== PMK-1 proximity partners in whole Caenorhabditis elegans from L3 to young adult without stress ==

PMK-1 is the nematode p38 MAP kinase, central to stress and immune signalling. Worms ubiquitously expressing PMK-1 fused to a biotin ligase (eft-3 promoter) were labelled from the third larval stage to young adulthood under normal conditions. Streptavidin pull-downs were compared with those from worms expressing the ligase fused to GFP.

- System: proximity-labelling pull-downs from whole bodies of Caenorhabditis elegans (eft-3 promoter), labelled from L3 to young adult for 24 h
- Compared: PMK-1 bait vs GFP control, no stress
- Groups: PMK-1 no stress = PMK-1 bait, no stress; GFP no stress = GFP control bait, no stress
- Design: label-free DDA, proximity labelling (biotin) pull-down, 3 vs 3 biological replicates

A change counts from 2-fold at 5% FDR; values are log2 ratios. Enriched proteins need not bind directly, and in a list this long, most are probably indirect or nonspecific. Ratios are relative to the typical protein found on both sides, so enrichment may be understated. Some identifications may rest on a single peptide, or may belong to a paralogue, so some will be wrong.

Of 3197 proteins compared, 175 were enriched.

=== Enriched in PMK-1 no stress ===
Symbol	Name	Log2 fold change	Replicates agreeing
pmk-1	Mitogen-activated protein kinase pmk-1	+9.8	3/3
haf-3	HAlF transporter (PGP related)	+5.7	2/2
smrd-1	SWI/SNF-related matrix-associated actin-dependent regulator of chromatin subfamily A containing DEAD/H box 1 homolog	+4.8	2/2
CELE_ZK484.3	Histone H1	+4.3	3/3
mak-1	MAP kinase-activated protein kinase mak-1	+4.0	3/3
vhp-1	Protein-tyrosine-phosphatase	+3.5	3/3
sek-1	Dual specificity mitogen-activated protein kinase kinase sek-1	+3.5	3/3
rnp-6	Poly(U)-binding-splicing factor rnp-6	+3.4	3/3
mig-38	Abnormal cell migration protein 38	+3.3	2/2
rae-1	mRNA export factor rae-1	+3.2	3/3
nhr-80	Nuclear hormone receptor family member nhr-80	+3.2	3/3
farl-11	DUF3402 domain-containing protein	+3.1	3/3
CELE_Y48G1C.10	Myotubularin phosphatase domain-containing protein	+3.1	3/3
rnp-8	RRM domain-containing protein	+3.1	2/2
daf-1	Cell surface receptor daf-1	+3.0	2/2
rskn-2	Putative ribosomal protein S6 kinase alpha-2	+3.0	3/3
ppk-2	PIPK domain-containing protein	+2.9	3/3
ccnk-1	CYCLIN domain-containing protein	+2.9	2/2
mak-2	MAP kinase-activated protein kinase mak-2	+2.8	3/3
trm-1	tRNA (guanine(26)-N(2))-dimethyltransferase	+2.7	3/3
CELE_Y67D8A.2	Phosphorylase b kinase regulatory subunit	+2.6	3/3
F10E9.3	Uncharacterized protein F10E9.3	+2.6	3/3
mys-2	Histone acetyltransferase	+2.6	2/2
CELE_M03C11.3	PH domain-containing protein	+2.6	3/3
mdt-26	TFIIS N-terminal domain-containing protein	+2.5	3/3
cmk-1	Calcium/calmodulin-dependent protein kinase type 1	+2.5	3/3
atg-2	Autophagy-related protein 2	+2.5	3/3
B0025.4	Chromatin modification-related protein MEAF6	+2.4	2/2
nhr-12	Nuclear hormone receptor family member nhr-12	+2.4	3/3
CELE_T05A12.3	Protein SPT2 homolog	+2.4	3/3
nhr-4	Nuclear hormone receptor family member nhr-4	+2.4	2/2
ttn-1	Titin homolog	+2.4	3/3
CELE_Y50D7A.3	Phosphorylase kinase	+2.3	3/3
npp-10	Nuclear pore complex protein Nup98-Nup96	+2.3	3/3
nhr-66	Nuclear hormone receptor family member nhr-66	+2.2	2/2
gtf-2e2	Transcription initiation factor IIE subunit beta	+2.2	3/3
lin-9	Protein lin-9	+2.2	2/2
clip-1	CAP-Gly domain-containing linker protein 1 homolog	+2.2	2/2
noa-1	G domain-containing protein	+2.1	2/2
taf-3	PHD-type domain-containing protein	+2.1	3/3
sftb-6	Splicing factor 3B subunit 6-like protein	+2.1	3/3
CELE_F41G3.3	FH2 domain-containing protein	+2.0	2/2
CELE_T19B4.5	Uncharacterized protein	+2.0	3/3
clc-6	CLaudin-like in Caenorhabditis	+2.0	2/2
cutl-9	ZP domain-containing protein	+2.0	2/2
CELE_T23G7.3	G-patch domain-containing protein	+2.0	3/3
CELE_M4.1	FHA domain-containing protein	+1.9	3/3
nkb-1	Sodium/potassium-transporting ATPase subunit beta-1	+1.9	2/2
CELE_F39H2.3	GCV_T domain-containing protein	+1.9	2/2
mtm-1	Phosphatidylinositol-3,5-bisphosphate 3-phosphatase mtm-1	+1.9	3/3
CELE_F35C11.6	Uncharacterized protein	+1.9	2/2
nep-18	NEPrilysin metallopeptidase family	+1.9	2/2
lin-15B	Protein lin-15B	+1.9	3/3
cyn-4	Peptidyl-prolyl cis-trans isomerase 4	+1.9	3/3
cdc-26	Anaphase-promoting complex subunit CDC26	+1.9	2/2
CELE_F40A3.2	EGF-like domain-containing protein	+1.8	2/2
jhdm-1	JmjC domain-containing histone demethylation protein 1	+1.8	2/2
tads-1	Replication termination factor 2	+1.8	2/2
sftb-1	SF3b1 domain-containing protein	+1.8	3/3
snf-3	Sodium- and chloride-dependent betaine transporter	+1.8	3/3
sinh-1	Stress-activated map kinase-interacting protein 1 homolog	+1.8	3/3
CELE_ZK858.7	tRNA (adenine(58)-N(1))-methyltransferase non-catalytic subunit TRM6	+1.7	3/3
ddx-46	RNA helicase	+1.7	3/3
C09E7.4	Dimer_Tnp_hAT domain-containing protein	+1.7	2/2
C15C6.3	YTH domain-containing protein	+1.6	3/3
C34C12.2	Fibronectin type-III domain-containing protein	+1.6	3/3
pus-1	PseudoU_synth_1 domain-containing protein	+1.6	3/3
T01G9.2	PHAF1 protein T01G9.2	+1.6	2/2
let-355	RNA helicase	+1.6	2/2
sumv-1	Protein sumv-1	+1.6	2/2
wdr-37	WD_REPEATS_REGION domain-containing protein	+1.5	2/2
sea-2	Signal element on autosome protein 2	+1.5	2/2
dgn-1	Dystroglycan	+1.5	2/2
sftb-2	PSP domain-containing protein	+1.5	3/3
B0416.5	Uncharacterized protein B0416.5	+1.5	3/3
CELE_K04F10.3	Endoplasmic reticulum-like protein	+1.5	3/3
sde-2	Replication stress response regulator SDE2	+1.5	3/3
lpd-2	LiPid Depleted	+1.5	3/3
znf-598	RING-type E3 ubiquitin transferase	+1.5	3/3
cdc-73	Cell division cycle protein 73	+1.5	3/3
cdc-5l	Cell Division Cycle related	+1.5	3/3
CELE_F39C12.1	Zinc_ribbon_16 domain-containing protein	+1.5	3/3
CELE_F25E5.8	S39A8 protein	+1.5	2/2
CELE_F18C12.3	SRF-dependent transcription regulation-associated protein	+1.5	3/3
sart-1	SNU (Yeast Small NUclear ribonucleoprotein associated) homolog	+1.4	3/3
pabp-2	RRM domain-containing protein	+1.4	2/2
ZK370.4	Patatin-like phospholipase domain-containing protein ZK370.4	+1.4	3/3
CELE_F33H1.4	C2H2-type domain-containing protein	+1.4	2/2
cyn-16	PPIase cyclophilin-type domain-containing protein	+1.4	3/3
tnt-3	TropoNin T	+1.4	2/2
CELE_K07E3.1	Bromo domain-containing protein	+1.4	3/3
CELE_Y67H2A.10	C2H2-type domain-containing protein	+1.4	2/2
CELE_F54A3.2	TOG domain-containing protein	+1.4	2/2
nhr-32	Nuclear Hormone Receptor family	+1.4	2/2
atf-7	Transcription factor atf-7	+1.4	3/3
lem-2	LEM protein 2	+1.4	3/3
attf-4	AT hook-containing protein attf-4	+1.4	2/2
C18D11.3	Fcf2 domain-containing protein	+1.4	2/2
fos-1	Transcription factor fos-1	+1.4	2/2
pro-2	Nucleolar complex protein 2 homolog	+1.4	3/3
CELE_Y55B1AR.2	Flocculation protein FLO11	+1.4	2/2
Y39B6A.33	Ribosome biogenesis protein NOP53	+1.3	3/3
pnn-1	Pinin_SDK_memA domain-containing protein	+1.3	3/3
CELE_F58B3.4	NUC153 domain-containing protein	+1.3	3/3
hlh-1	Myoblast determination protein 1 homolog	+1.3	2/2
Y17G7B.18	Probable RNA methyltransferase Y17G7B.18	+1.3	3/3
nhr-119	Nuclear Hormone Receptor family	+1.3	3/3
rbm-5	RNA Binding Motif protein homolog	+1.3	3/3
mac-1	Protein mac-1	+1.3	3/3
rsp-2	Probable splicing factor, arginine/serine-rich 2	+1.3	2/2
sop-3	Mediator of RNA polymerase II transcription subunit 1.1	+1.3	3/3
CELE_Y49F6B.2	Fcf2 domain-containing protein	+1.3	3/3
ZC434.4	Ribosomal RNA-processing protein 7 homolog	+1.3	3/3
gei-8	Nuclear receptor corepressor 1	+1.3	3/3
kup-1	Protein kup-1	+1.3	3/3
CELE_F07E5.5	CCHC-type domain-containing protein	+1.3	3/3
rtfo-1	RNA polymerase-associated protein RTF1 homolog	+1.2	3/3
cec-4	Chromo domain-containing protein cec-4	+1.2	3/3
mrps-22	Mitochondrial Ribosomal Protein, Small	+1.2	2/2
nurf-1	NURF (Nucleosome remodeling factor) complex homolog	+1.2	3/3
CELE_F14F9.4	IBR domain-containing protein	+1.2	3/3
C33F10.14	Semialdhyde_dh domain-containing protein	+1.2	3/3
npp-7	Nuclear Pore complex Protein	+1.2	3/3
nhr-170	Nuclear Hormone Receptor family	+1.2	2/2
rcor-1	REST corepressor rcor-1	+1.2	2/2
clik-2	Calponin-like protein clik-2	+1.2	3/3
efl-1	E2F_TDP domain-containing protein	+1.2	3/3
CELE_F27C1.6	Small-subunit processome	+1.2	3/3
ran-5	RanBD1 domain-containing protein	+1.2	3/3
nhr-14	Nuclear hormone receptor family member nhr-14	+1.2	2/2
pcf-11	Polyadenylation and cleavage factor homolog 11	+1.2	2/2
mfap-1	Microfibrillar-associated protein 1	+1.2	3/3
C25A1.1	FAM192A_Fyv6_N domain-containing protein	+1.1	3/3
B0507.3	Mediator of RNA polymerase II transcription subunit 15	+1.1	2/2
gad-1	Gastrulation defective protein 1	+1.1	3/3
F07F6.4	Uncharacterized protein F07F6.4	+1.1	3/3
rsd-6	Tudor domain-containing protein	+1.1	3/3
mdt-15	Mediator of RNA polymerase II transcription subunit 15	+1.1	3/3
row-1	Relative of Woc homolog	+1.1	3/3
smu-2	Smu-2 suppressor of mec-8 and unc-52 protein	+1.1	3/3
lin-33	Ras-associating domain-containing protein	+1.1	3/3
ess-2	Splicing factor ESS-2	+1.1	3/3
dpy-21	Lysine-specific demethylase 9	+1.1	2/2
cec-10	C.Elegans Chromodomain protein	+1.1	3/3
mel-28	Protein mel-28	+1.1	2/2
rbmx-2	RRM domain-containing protein	+1.1	3/3
snu-23	Putative zinc finger matrin-type protein snu-23	+1.1	3/3
pgph-3	PhosphoGlycolate Phosphatase Homolog	+1.1	2/2
pbrm-1	HMG box domain-containing protein	+1.1	3/3
stim-1	Stromal interaction molecule 1	+1.1	3/3
egrh-1	Early growth response factor homolog 1	+1.1	3/3
CELE_Y51H7C.7	Nuclear nucleic acid-binding protein C1D	+1.1	2/2
ZK632.2	Uncharacterized protein ZK632.2	+1.1	3/3
C46F11.4	RNA helicase	+1.1	3/3
wwp-1	E3 ubiquitin-protein ligase wwp-1	+1.1	3/3
F44E2.6	Probable methionine-R-sulfoxide reductase B	+1.1	3/3
T27F2.1	Uncharacterized protein T27F2.1	+1.1	3/3
nsy-1	Mitogen-activated protein kinase kinase kinase nsy-1	+1.0	3/3
CELE_Y77E11A.7	Dynein heavy chain	+1.0	3/3
rad-26	Helicase ARIP4	+1.0	3/3
cdk-12	Cyclin-dependent kinase 12	+1.0	3/3
nol-14	NucleOLar protein	+1.0	3/3
mcd-1	Modifier of cell death	+1.0	3/3
hsr-9	Protein hsr-9	+1.0	3/3
C14B1.8	FGFR1 oncogene partner 2 homolog	+1.0	3/3
C30G4.4	TSC22 domain family protein 1-like	+1.0	3/3
rbm-26	C3H1-type domain-containing protein	+1.0	3/3
lpd-6	Brix domain-containing protein	+1.0	3/3
rbm-17	Splicing factor 45	+1.0	3/3
CELE_Y39A3CL.7	Uncharacterized protein	+1.0	3/3
dpl-1	Transcription factor dpl-1	+1.0	3/3
rbd-1	RBD (RNA binding domain) protein	+1.0	3/3
gtf-2f2	General transcription factor IIF subunit 2	+1.0	3/3
wsp-1	WASP (Actin cytoskeleton modulator) homolog	+1.0	3/3

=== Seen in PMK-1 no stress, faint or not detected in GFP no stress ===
Gene	Description	Replicates detected
sptf-3	Specificity protein transcription factor 3	3/3

Besides the MAPK kinase SEK-1 and the downstream kinases MAK-1, MAK-2 and RSKN-2, the list includes VHP-1, a MAP kinase phosphatase that switches off stress-activated MAPKs. Several nuclear hormone receptors (NHR-80, NHR-12) and chromatin regulators are also near the bait. The replicates come from two separate runs.